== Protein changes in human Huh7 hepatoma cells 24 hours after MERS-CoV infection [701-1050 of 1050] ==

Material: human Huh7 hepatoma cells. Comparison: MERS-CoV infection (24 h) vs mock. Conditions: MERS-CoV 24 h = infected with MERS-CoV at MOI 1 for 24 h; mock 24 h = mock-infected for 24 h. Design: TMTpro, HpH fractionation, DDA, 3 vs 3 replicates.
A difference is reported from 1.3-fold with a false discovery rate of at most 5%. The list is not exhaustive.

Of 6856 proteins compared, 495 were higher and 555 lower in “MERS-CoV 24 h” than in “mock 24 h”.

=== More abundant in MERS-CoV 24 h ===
- ISG15 Ubiquitin-like protein ISG15  1.4×, 3/3 agree
- RAB1A Ras-related protein Rab-1A  1.4×, 3/3 agree
- MAD1L1 Mitotic spindle assembly checkpoint protein MAD1  1.4×, 3/3 agree
- VPS37C Vacuolar protein sorting-associated protein 37C  1.4×, 3/3 agree
- SAMM50 Sorting and assembly machinery component 50 homolog  1.4×, 3/3 agree
- ANXA11 Annexin A11  1.4×, 3/3 agree
- HNRNPC Heterogeneous nuclear ribonucleoproteins C1/C2  1.4×, 3/3 agree
- CCDC9 Coiled-coil domain-containing protein 9  1.3×, 3/3 agree
- FHOD1 FH1/FH2 domain-containing protein 1  1.3×, 3/3 agree
- MRPL46 Large ribosomal subunit protein mL46  1.3×, 3/3 agree
- RPL36A Large ribosomal subunit protein eL42  1.3×, 3/3 agree
- MCEE Methylmalonyl-CoA epimerase, mitochondrial  1.3×, 3/3 agree
- PPAN Suppressor of SWI4 1 homolog  1.3×, 3/3 agree
- ATAD3A ATPase family AAA domain-containing protein 3A  1.3×, 3/3 agree
- RRP15 RRP15-like protein  1.3×, 3/3 agree
- SLC45A4 Solute carrier family 45 member 4  1.3×, 3/3 agree
- ATP5ME ATP synthase F(0) complex subunit e, mitochondrial  1.3×, 3/3 agree
- NUP43 Nucleoporin Nup43  1.3×, 3/3 agree
- DPP4 Dipeptidyl peptidase 4  1.3×, 3/3 agree
- GLUD1 Glutamate dehydrogenase 1, mitochondrial  1.3×, 3/3 agree
- MADD MAP kinase-activating death domain protein  1.3×, 3/3 agree
- TMX1 Thioredoxin-related transmembrane protein 1  1.3×, 3/3 agree
- RPL37A Large ribosomal subunit protein eL43  1.3×, 3/3 agree
- PMPCA Mitochondrial-processing peptidase subunit alpha  1.3×, 3/3 agree
- PURA Transcriptional activator protein Pur-alpha  1.3×, 3/3 agree
- SACM1L Phosphatidylinositol-3-phosphatase SAC1  1.3×, 3/3 agree
- ARID3B AT-rich interactive domain-containing protein 3B  1.3×, 3/3 agree
- TIMM44 Mitochondrial import inner membrane translocase subunit TIM44  1.3×, 3/3 agree
- ZNF740 Zinc finger protein 740  1.3×, 3/3 agree
- SSH3 Protein phosphatase Slingshot homolog 3  1.3×, 3/3 agree
- NCLN BOS complex subunit NCLN  1.3×, 3/3 agree
- WDR36 WD repeat-containing protein 36  1.3×, 3/3 agree
- IMP4 U3 small nucleolar ribonucleoprotein protein IMP4  1.3×, 3/3 agree
- DECR2 Peroxisomal 2,4-dienoyl-CoA reductase [(3E)-enoyl-CoA-producing]  1.3×, 3/3 agree
- NIFK MKI67 FHA domain-interacting nucleolar phosphoprotein  1.3×, 3/3 agree
- TFAM Transcription factor A, mitochondrial  1.3×, 3/3 agree
- CDS2 Phosphatidate cytidylyltransferase 2  1.3×, 3/3 agree
- SAYSD1 SAYSvFN domain-containing protein 1  1.3×, 3/3 agree
- NOP2 28S rRNA (cytosine(4447)-C(5))-methyltransferase  1.3×, 3/3 agree
- DNAJB2 DnaJ homolog subfamily B member 2  1.3×, 3/3 agree
- MOV10 Helicase MOV-10  1.3×, 3/3 agree
- BCAP29 B-cell receptor-associated protein 29  1.3×, 3/3 agree
- PAQR9 Membrane progestin receptor epsilon  1.3×, 3/3 agree
- P3H1 Prolyl 3-hydroxylase 1  1.3×, 3/3 agree
- SRSF6 Serine/arginine-rich splicing factor 6  1.3×, 3/3 agree
- AAMP Angio-associated migratory cell protein  1.3×, 3/3 agree
- MRPL38 Large ribosomal subunit protein mL38  1.3×, 3/3 agree
- STIM1 Stromal interaction molecule 1  1.3×, 3/3 agree
- AFG3L2 Mitochondrial inner membrane m-AAA protease component AFG3L2  1.3×, 3/3 agree
- VPS4A Vacuolar protein sorting-associated protein 4A  1.3×, 3/3 agree
- SMG1 Serine/threonine-protein kinase SMG1  1.3×, 3/3 agree
- IKBIP Inhibitor of nuclear factor kappa-B kinase-interacting protein  1.3×, 3/3 agree
- COLGALT1 Procollagen galactosyltransferase 1  1.3×, 3/3 agree
- RAB37 Ras-related protein Rab-37  1.3×, 3/3 agree
- ITPR1 Inositol 1,4,5-trisphosphate-gated calcium channel ITPR1  1.3×, 3/3 agree
- UTP4 U3 small nucleolar RNA-associated protein 4 homolog  1.3×, 3/3 agree
- MAP3K4 Mitogen-activated protein kinase kinase kinase 4  1.3×, 3/3 agree
- TMEM209 Transmembrane protein 209  1.3×, 3/3 agree
- UAP1L1 UDP-N-acetylhexosamine pyrophosphorylase-like protein 1  1.3×, 3/3 agree
- NOC3L Nucleolar complex protein 3 homolog  1.3×, 3/3 agree
- HSPA9 Stress-70 protein, mitochondrial  1.3×, 3/3 agree
- FH Fumarate hydratase, mitochondrial  1.3×, 3/3 agree
- GSN Gelsolin  1.3×, 3/3 agree
- FMC1 Protein FMC1 homolog  1.3×, 3/3 agree
- PELO Protein pelota homolog  1.3×, 3/3 agree
- CLTA Clathrin light chain A  1.3×, 3/3 agree
- SRPK2 SRSF protein kinase 2  1.3×, 3/3 agree
- MRPS28 Small ribosomal subunit protein bS1m  1.3×, 3/3 agree
- ALG9 Alpha-1,2-mannosyltransferase ALG9  1.3×, 3/3 agree
- T2B9I2 3C-like proteinase from Middle East respiratory syndrome-related coronavirus  1.3×, 3/3 agree
- SUPV3L1 ATP-dependent RNA helicase SUPV3L1, mitochondrial  1.3×, 3/3 agree
- COQ7 NADPH-dependent 3-demethoxyubiquinone 3-hydroxylase, mitochondrial  1.3×, 3/3 agree
- IGF2BP1 Insulin-like growth factor 2 mRNA-binding protein 1  1.3×, 3/3 agree
- ANXA7 Annexin A7  1.3×, 3/3 agree
- TMEM160 Transmembrane protein 160  1.3×, 3/3 agree
- GNL2 Nucleolar GTP-binding protein 2  1.3×, 3/3 agree
- RNF167 E3 ubiquitin-protein ligase RNF167  1.3×, 3/3 agree
- TMEM9B Transmembrane protein 9B  1.3×, 3/3 agree
- LRRC59 Leucine-rich repeat-containing protein 59  1.3×, 3/3 agree
- ERGIC1 Endoplasmic reticulum-Golgi intermediate compartment protein 1  1.3×, 3/3 agree
- NDUFS6 NADH dehydrogenase [ubiquinone] iron-sulfur protein 6, mitochondrial  1.3×, 3/3 agree
- BACC1 BPTF-associated chromatin complex component 1  1.3×, 3/3 agree
- SNRNP35 U11/U12 small nuclear ribonucleoprotein 35 kDa protein  1.3×, 3/3 agree
- MAP7D1 MAP7 domain-containing protein 1  1.3×, 3/3 agree
- TMEM43 Transmembrane protein 43  1.3×, 3/3 agree
- RPN1 Dolichyl-diphosphooligosaccharide--protein glycosyltransferase subunit 1  1.3×, 3/3 agree
- NOVA2 RNA-binding protein Nova-2  1.3×, 3/3 agree
- PARL Presenilin-associated rhomboid-like protein, mitochondrial  1.3×, 3/3 agree
- TSR1 Pre-rRNA-processing protein TSR1 homolog  1.3×, 3/3 agree
- RPF2 Ribosome production factor 2 homolog  1.3×, 3/3 agree
- PTRH2 Peptidyl-tRNA hydrolase 2, mitochondrial  1.3×, 3/3 agree
- FAHD1 Oxaloacetate tautomerase FAHD1, mitochondrial  1.3×, 3/3 agree
- HSPH1 Heat shock protein 105 kDa  1.3×, 3/3 agree
- RPL21 Large ribosomal subunit protein eL21  1.3×, 3/3 agree
- THEM4 Acyl-coenzyme A thioesterase THEM4  1.3×, 3/3 agree
- CROT Peroxisomal carnitine O-octanoyltransferase  1.3×, 3/3 agree
- SDF2 Stromal cell-derived factor 2  1.3×, 3/3 agree
- SFXN3 Sideroflexin-3  1.3×, 3/3 agree
- SEC22B Vesicle-trafficking protein SEC22b  1.3×, 3/3 agree
- HADHB Trifunctional enzyme subunit beta, mitochondrial  1.3×, 3/3 agree
- C3orf38 Uncharacterized protein C3orf38  1.3×, 3/3 agree
- OGDH 2-oxoglutarate dehydrogenase complex component E1  1.3×, 3/3 agree
- MRPL30 Large ribosomal subunit protein uL30m  1.3×, 3/3 agree
- NFXL1 NF-X1-type zinc finger protein NFXL1  1.3×, 3/3 agree
- SLC2A13 Proton myo-inositol cotransporter  1.3×, 3/3 agree
- SLC25A6 ADP/ATP translocase 3  1.3×, 3/3 agree
- LEMD2 LEM domain-containing protein 2  1.3×, 3/3 agree
- TGFBI Transforming growth factor-beta-induced protein ig-h3  1.3×, 3/3 agree
- MAPK7 Mitogen-activated protein kinase 7  1.3×, 3/3 agree
- TSC1 Hamartin  1.3×, 3/3 agree
- ANGEL2 Protein angel homolog 2  1.3×, 3/3 agree
- NDUFA4 Cytochrome c oxidase subunit NDUFA4  1.3×, 3/3 agree
- APMAP Adipocyte plasma membrane-associated protein  1.3×, 3/3 agree
- ATP5F1B ATP synthase F(1) complex subunit beta, mitochondrial  1.3×, 3/3 agree
- PDIA3 Protein disulfide-isomerase A3  1.3×, 3/3 agree
- UTP15 U3 small nucleolar RNA-associated protein 15 homolog  1.3×, 3/3 agree
- ILVBL 2-hydroxyacyl-CoA lyase 2  1.3×, 3/3 agree
- LRWD1 Leucine-rich repeat and WD repeat-containing protein 1  1.3×, 3/3 agree
- ATP6V1A V-type proton ATPase catalytic subunit A  1.3×, 3/3 agree
- DDOST Dolichyl-diphosphooligosaccharide--protein glycosyltransferase 48 kDa subunit  1.3×, 3/3 agree
- MAPRE2 Microtubule-associated protein RP/EB family member 2  1.3×, 3/3 agree
- LAMP1 Lysosome-associated membrane glycoprotein 1  1.3×, 3/3 agree
- HACD2 Very-long-chain (3R)-3-hydroxyacyl-CoA dehydratase 2  1.3×, 3/3 agree
- MIA3 Transport and Golgi organization protein 1 homolog  1.3×, 3/3 agree
- CTCF Transcriptional repressor CTCF  1.3×, 3/3 agree
- TMTC3 Protein O-mannosyl-transferase TMTC3  1.3×, 3/3 agree
- CRELD1 Protein disulfide isomerase CRELD1  1.3×, 3/3 agree
- NCEH1 Neutral cholesterol ester hydrolase 1  1.3×, 3/3 agree
- CLGN Calmegin  1.3×, 3/3 agree
- PCK2 Phosphoenolpyruvate carboxykinase [GTP], mitochondrial  1.3×, 3/3 agree
- KTI12 Protein KTI12 homolog  1.3×, 3/3 agree
- NOL10 Nucleolar protein 10  1.3×, 3/3 agree
- ERH Enhancer of rudimentary homolog  1.3×, 3/3 agree
- REX1BD Required for excision 1-B domain-containing protein  1.3×, 3/3 agree
- PELP1 Proline-, glutamic acid- and leucine-rich protein 1  1.3×, 3/3 agree
- ATP6V0A1 V-type proton ATPase 116 kDa subunit a 1  1.3×, 3/3 agree
- ECHS1 Enoyl-CoA hydratase, mitochondrial  1.3×, 3/3 agree
- ACOT8 Acyl-coenzyme A thioesterase 8  1.3×, 3/3 agree
- EBNA1BP2 Probable rRNA-processing protein EBP2  1.3×, 3/3 agree
- BRIX1 Ribosome biogenesis protein BRX1 homolog  1.3×, 3/3 agree
- USP40 Ubiquitin carboxyl-terminal hydrolase 40  1.3×, 3/3 agree
- NAB2 NGFI-A-binding protein 2  1.3×, 3/3 agree
- BRWD1 Bromodomain and WD repeat-containing protein 1  1.3×, 3/3 agree
- BCL2L1 Bcl-2-like protein 1  1.3×, 3/3 agree
- MRPL15 Large ribosomal subunit protein uL15m  1.3×, 3/3 agree

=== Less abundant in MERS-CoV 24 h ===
- CLU Clusterin  1.4×, 3/3 agree
- FAM177A1 Protein FAM177A1  1.4×, 3/3 agree
- GTSF1 Gametocyte-specific factor 1  1.4×, 3/3 agree
- SORL1 Sortilin-related receptor  1.4×, 3/3 agree
- CTBS Di-N-acetylchitobiase  1.4×, 3/3 agree
- YWHAE 14-3-3 protein epsilon  1.4×, 3/3 agree
- SLC22A9 Organic anion transporter 7  1.4×, 3/3 agree
- ETF1 Eukaryotic peptide chain release factor subunit 1  1.4×, 3/3 agree
- RBP1 Retinol-binding protein 1  1.4×, 3/3 agree
- TACC3 Transforming acidic coiled-coil-containing protein 3  1.4×, 3/3 agree
- RACGAP1 Rac GTPase-activating protein 1  1.4×, 3/3 agree
- PIAS2 E3 SUMO-protein ligase PIAS2  1.4×, 3/3 agree
- SYAP1 Synapse-associated protein 1  1.4×, 3/3 agree
- MGLL Monoglyceride lipase  1.4×, 3/3 agree
- ZFP36L2 mRNA decay activator protein ZFP36L2  1.4×, 3/3 agree
- PSME2 Proteasome activator complex subunit 2  1.4×, 3/3 agree
- OCLN Occludin  1.4×, 3/3 agree
- PRMT1 Protein arginine N-methyltransferase 1  1.4×, 3/3 agree
- ARL5A ADP-ribosylation factor-like protein 5A  1.4×, 3/3 agree
- ZNF703 Zinc finger protein 703  1.4×, 3/3 agree
- PRDX6 Peroxiredoxin-6  1.4×, 3/3 agree
- GDA Guanine deaminase  1.4×, 3/3 agree
- PSMB1 Proteasome subunit beta type-1  1.4×, 3/3 agree
- GGPS1 Geranylgeranyl pyrophosphate synthase  1.4×, 3/3 agree
- GNB2 Guanine nucleotide-binding protein G(I)/G(S)/G(T) subunit beta-2  1.4×, 3/3 agree
- UBE2E1 Ubiquitin-conjugating enzyme E2 E1  1.4×, 3/3 agree
- CNN2 Calponin-2  1.4×, 3/3 agree
- KALRN Kalirin  1.4×, 3/3 agree
- ANKS4B Ankyrin repeat and SAM domain-containing protein 4B  1.4×, 3/3 agree
- ANLN Anillin  1.4×, 3/3 agree
- SLC6A6 Sodium- and chloride-dependent taurine transporter  1.4×, 3/3 agree
- GSTO1 Glutathione S-transferase omega-1  1.4×, 3/3 agree
- TALDO1 Transaldolase  1.4×, 3/3 agree
- MKNK1 MAP kinase-interacting serine/threonine-protein kinase 1  1.4×, 3/3 agree
- ANP32B Acidic leucine-rich nuclear phosphoprotein 32 family member B  1.4×, 3/3 agree
- CFL2 Cofilin-2  1.4×, 3/3 agree
- ST6GAL1 Beta-galactoside alpha-2,6-sialyltransferase 1  1.4×, 3/3 agree
- FRAS1 Extracellular matrix organizing protein FRAS1  1.4×, 3/3 agree
- GLG1 Golgi apparatus protein 1  1.4×, 3/3 agree
- EBAG9 Receptor-binding cancer antigen expressed on SiSo cells  1.4×, 3/3 agree
- ADH6 Alcohol dehydrogenase 6  1.4×, 3/3 agree
- ARPC4 Actin-related protein 2/3 complex subunit 4  1.4×, 3/3 agree
- DDAH1 N(G),N(G)-dimethylarginine dimethylaminohydrolase 1  1.4×, 3/3 agree
- TPP2 Tripeptidyl-peptidase 2  1.4×, 3/3 agree
- PFKFB3 6-phosphofructo-2-kinase/fructose-2,6-bisphosphatase 3  1.4×, 3/3 agree
- ACTN1 Alpha-actinin-1  1.4×, 3/3 agree
- GMFB Glia maturation factor beta  1.4×, 3/3 agree
- TMEM263 Transmembrane protein 263  1.4×, 3/3 agree
- TFPI Tissue factor pathway inhibitor  1.4×, 3/3 agree
- GPC6 Glypican-6  1.4×, 3/3 agree
- PPA1 Inorganic pyrophosphatase  1.4×, 3/3 agree
- DTD1 D-aminoacyl-tRNA deacylase 1  1.4×, 3/3 agree
- STMN1 Stathmin  1.4×, 3/3 agree
- SFN 14-3-3 protein sigma  1.4×, 3/3 agree
- PPIG Peptidyl-prolyl cis-trans isomerase G  1.4×, 3/3 agree
- SERPINI1 Neuroserpin  1.4×, 3/3 agree
- PLS1 Plastin-1  1.4×, 3/3 agree
- TATDN1 Deoxyribonuclease TATDN1  1.4×, 3/3 agree
- PLAAT3 Phospholipase A and acyltransferase 3  1.4×, 3/3 agree
- CDT1 DNA replication factor Cdt1  1.4×, 3/3 agree
- DLGAP4 Disks large-associated protein 4  1.4×, 3/3 agree
- UBA3 NEDD8-activating enzyme E1 catalytic subunit  1.4×, 3/3 agree
- CADM1 Cell adhesion molecule 1  1.4×, 3/3 agree
- BUD23 18S rRNA (guanine-N(7))-methyltransferase  1.4×, 3/3 agree
- NRP1 Neuropilin-1  1.4×, 3/3 agree
- FBXO17 F-box only protein 17  1.4×, 3/3 agree
- SMYD5 Protein-lysine N-trimethyltransferase SMYD5  1.4×, 3/3 agree
- TTC19 Tetratricopeptide repeat protein 19, mitochondrial  1.4×, 3/3 agree
- PSAT1 Phosphoserine aminotransferase  1.4×, 3/3 agree
- LZTS3 Leucine zipper putative tumor suppressor 3  1.4×, 3/3 agree
- CFAP298 Cilia- and flagella-associated protein 298  1.4×, 3/3 agree
- ARPC3 Actin-related protein 2/3 complex subunit 3  1.4×, 3/3 agree
- NECTIN2 Nectin-2  1.4×, 3/3 agree
- PTGR1 Prostaglandin reductase 1  1.4×, 3/3 agree
- MEMO1 Protein MEMO1  1.4×, 3/3 agree
- LRCH4 Leucine-rich repeat and calponin homology domain-containing protein 4  1.4×, 3/3 agree
- GINS4 DNA replication complex GINS protein SLD5  1.4×, 3/3 agree
- PTER N-acetyltaurine hydrolase  1.4×, 3/3 agree
- YWHAQ 14-3-3 protein theta  1.3×, 3/3 agree
- SEPTIN10 Septin-10  1.3×, 3/3 agree
- MAP3K11 Mitogen-activated protein kinase kinase kinase 11  1.3×, 3/3 agree
- RAD23B UV excision repair protein RAD23 homolog B  1.3×, 3/3 agree
- NRAS GTPase NRas  1.3×, 3/3 agree
- POLR2G DNA-directed RNA polymerase II subunit RPB7  1.3×, 3/3 agree
- MORF4L2 Mortality factor 4-like protein 2  1.3×, 3/3 agree
- WDR45B WD repeat domain phosphoinositide-interacting protein 3  1.3×, 3/3 agree
- CD46 Membrane cofactor protein  1.3×, 3/3 agree
- TMA7 Translation machinery-associated protein 7  1.3×, 3/3 agree
- CTSH Pro-cathepsin H  1.3×, 3/3 agree
- HDGF Hepatoma-derived growth factor  1.3×, 3/3 agree
- AGA N(4)-(beta-N-acetylglucosaminyl)-L-asparaginase  1.3×, 3/3 agree
- RAMAC RNA guanine-N7 methyltransferase activating subunit  1.3×, 3/3 agree
- SLC39A10 Zinc transporter ZIP10  1.3×, 3/3 agree
- TAPBP Tapasin  1.3×, 3/3 agree
- NEU1 Sialidase-1  1.3×, 3/3 agree
- PSMB2 Proteasome subunit beta type-2  1.3×, 3/3 agree
- ACTN4 Alpha-actinin-4  1.3×, 3/3 agree
- COL5A2 Collagen alpha-2(V) chain  1.3×, 3/3 agree
- AHCY Adenosylhomocysteinase  1.3×, 3/3 agree
- ADD1 Alpha-adducin  1.3×, 3/3 agree
- ZNF593 Zinc finger protein 593  1.3×, 3/3 agree
- METTL1 tRNA (guanine-N(7)-)-methyltransferase  1.3×, 3/3 agree
- CSTF3 Cleavage stimulation factor subunit 3  1.3×, 3/3 agree
- FBXO4 F-box only protein 4  1.3×, 3/3 agree
- PCSK9 Proprotein convertase subtilisin/kexin type 9  1.3×, 3/3 agree
- STEAP1 STEAP1 protein  1.3×, 3/3 agree
- HGD Homogentisate 1,2-dioxygenase  1.3×, 3/3 agree
- SUMO2 Small ubiquitin-related modifier 2  1.3×, 3/3 agree
- HPS5 BLOC-2 complex member HPS5  1.3×, 3/3 agree
- PQBP1 Polyglutamine-binding protein 1  1.3×, 3/3 agree
- ACTA1 Actin, alpha skeletal muscle  1.3×, 3/3 agree
- PDZD11 PDZ domain-containing protein 11  1.3×, 3/3 agree
- LTA4H Leukotriene A-4 hydrolase  1.3×, 3/3 agree
- RAPGEF2 Rap guanine nucleotide exchange factor 2  1.3×, 3/3 agree
- FBXO2 F-box only protein 2  1.3×, 3/3 agree
- C4A Complement C4-A  1.3×, 3/3 agree
- QPRT Nicotinate-nucleotide pyrophosphorylase [carboxylating]  1.3×, 3/3 agree
- CYTH2 Cytohesin-2  1.3×, 3/3 agree
- ZHX2 Zinc fingers and homeoboxes protein 2  1.3×, 3/3 agree
- PLCB3 1-phosphatidylinositol 4,5-bisphosphate phosphodiesterase beta-3  1.3×, 3/3 agree
- ARHGEF39 Rho guanine nucleotide exchange factor 39  1.3×, 3/3 agree
- TBCA Tubulin-specific chaperone A  1.3×, 3/3 agree
- MCAM Cell surface glycoprotein MUC18  1.3×, 3/3 agree
- PLS3 Plastin-3  1.3×, 3/3 agree
- FAM136A Protein FAM136A  1.3×, 3/3 agree
- PSMA5 Proteasome subunit alpha type-5  1.3×, 3/3 agree
- EIF4E Eukaryotic translation initiation factor 4E  1.3×, 3/3 agree
- LIN7A Protein lin-7 homolog A  1.3×, 3/3 agree
- RGN Regucalcin  1.3×, 3/3 agree
- C2 Complement C2  1.3×, 3/3 agree
- HMGB1 High mobility group protein B1  1.3×, 3/3 agree
- AKAP13 A-kinase anchor protein 13  1.3×, 3/3 agree
- ELOB Elongin-B  1.3×, 3/3 agree
- ABLIM1 Actin-binding LIM protein 1  1.3×, 3/3 agree
- TP53I3 Quinone oxidoreductase PIG3  1.3×, 3/3 agree
- IAH1 Isoamyl acetate-hydrolyzing esterase 1 homolog  1.3×, 3/3 agree
- XIAP E3 ubiquitin-protein ligase XIAP  1.3×, 3/3 agree
- TDRP Testis development-related protein  1.3×, 3/3 agree
- RAC1 Ras-related C3 botulinum toxin substrate 1  1.3×, 3/3 agree
- SHOC2 Leucine-rich repeat protein SHOC-2  1.3×, 3/3 agree
- PSMB3 Proteasome subunit beta type-3  1.3×, 3/3 agree
- S100A13 Protein S100-A13  1.3×, 3/3 agree
- CEBPB CCAAT/enhancer-binding protein beta  1.3×, 3/3 agree
- TPI1 Triosephosphate isomerase  1.3×, 3/3 agree
- DONSON Protein downstream neighbor of Son  1.3×, 3/3 agree
- ARG1 Arginase-1  1.3×, 3/3 agree
- DNAJB9 DnaJ homolog subfamily B member 9  1.3×, 3/3 agree
- TSNAX Translin-associated protein X  1.3×, 3/3 agree
- NOL12 Nucleolar protein 12  1.3×, 3/3 agree
- UBE2R2 Ubiquitin-conjugating enzyme E2 R2  1.3×, 3/3 agree
- ANKFY1 Rabankyrin-5  1.3×, 3/3 agree
- TIMM13 Mitochondrial import inner membrane translocase subunit Tim13  1.3×, 3/3 agree
- SMPDL3A Cyclic GMP-AMP phosphodiesterase SMPDL3A  1.3×, 3/3 agree
- GPI Glucose-6-phosphate isomerase  1.3×, 3/3 agree
- MIS12 Protein MIS12 homolog  1.3×, 3/3 agree
- EPHB4 Ephrin type-B receptor 4  1.3×, 3/3 agree
- NPC2 NPC intracellular cholesterol transporter 2  1.3×, 3/3 agree
- CA4 Carbonic anhydrase 4  1.3×, 3/3 agree
- SEPHS1 Selenide, water dikinase 1  1.3×, 3/3 agree
- GNA11 Guanine nucleotide-binding protein subunit alpha-11  1.3×, 3/3 agree
- STX5 Syntaxin-5  1.3×, 3/3 agree
- ALDOC Fructose-bisphosphate aldolase C  1.3×, 3/3 agree
- PEBP1 Phosphatidylethanolamine-binding protein 1  1.3×, 3/3 agree
- EHBP1L1 EH domain-binding protein 1-like protein 1  1.3×, 3/3 agree
- RAVER1 Ribonucleoprotein PTB-binding 1  1.3×, 3/3 agree
- BAG4 BAG family molecular chaperone regulator 4  1.3×, 3/3 agree
- ZNF722 Zinc finger protein 722  1.3×, 3/3 agree
- MYO1A Unconventional myosin-Ia  1.3×, 3/3 agree
- HTRA2 Serine protease HTRA2, mitochondrial  1.3×, 3/3 agree
- INAVA Innate immunity activator protein  1.3×, 3/3 agree
- COX19 Cytochrome c oxidase assembly protein COX19  1.3×, 3/3 agree
- SCAF11 Protein SCAF11  1.3×, 3/3 agree
- UBE2V1 Ubiquitin-conjugating enzyme E2 variant 1  1.3×, 3/3 agree
- ARHGAP11A Rho GTPase-activating protein 11A  1.3×, 3/3 agree
- IMPA2 Inositol monophosphatase 2  1.3×, 3/3 agree
- ADAM17 Disintegrin and metalloproteinase domain-containing protein 17  1.3×, 3/3 agree
- LLGL2 LLGL scribble cell polarity complex component 2  1.3×, 3/3 agree
- PSMA7 Proteasome subunit alpha type-7  1.3×, 3/3 agree
- HELLS Lymphoid-specific helicase  1.3×, 3/3 agree
- WDR1 WD repeat-containing protein 1  1.3×, 3/3 agree
- UCHL1 Ubiquitin carboxyl-terminal hydrolase isozyme L1  1.3×, 3/3 agree
- ASDURF ASNSD1 upstream open reading frame protein  1.3×, 3/3 agree
- CCT7 T-complex protein 1 subunit eta  1.3×, 3/3 agree
- ASL Argininosuccinate lyase  1.3×, 3/3 agree
- CLK3 Dual specificity protein kinase CLK3  1.3×, 3/3 agree
- NAGA Alpha-N-acetylgalactosaminidase  1.3×, 3/3 agree
- FABP5 Fatty acid-binding protein 5  1.3×, 3/3 agree
- EPN1 Epsin-1  1.3×, 3/3 agree
- GNAS Guanine nucleotide-binding protein G(s) subunit alpha isoforms XLas  1.3×, 3/3 agree
- PALM Paralemmin-1  1.3×, 3/3 agree
- ESD S-formylglutathione hydrolase  1.3×, 3/3 agree
- CDC6 Cell division control protein 6 homolog  1.3×, 3/3 agree
- CTNNAL1 Alpha-catulin  1.3×, 3/3 agree
- CIC Protein capicua homolog  1.3×, 3/3 agree
- DNASE2 Deoxyribonuclease-2-alpha  1.3×, 3/3 agree
- BOD1 Biorientation of chromosomes in cell division protein 1  1.3×, 3/3 agree
- NHSL1 NHS-like protein 1  1.3×, 3/3 agree
- USP14 Ubiquitin carboxyl-terminal hydrolase 14  1.3×, 3/3 agree
- PIK3C2A Phosphatidylinositol 4-phosphate 3-kinase C2 domain-containing subunit alpha  1.3×, 3/3 agree
- PTBP1 Polypyrimidine tract-binding protein 1  1.3×, 3/3 agree
- SOX9 Transcription factor SOX-9  1.3×, 3/3 agree
- PPFIBP2 Liprin-beta-2  1.3×, 3/3 agree
- LRP5 Low-density lipoprotein receptor-related protein 5  1.3×, 3/3 agree
- PDCD5 Programmed cell death protein 5  1.3×, 3/3 agree
- UBE2D2 Ubiquitin-conjugating enzyme E2 D2  1.3×, 3/3 agree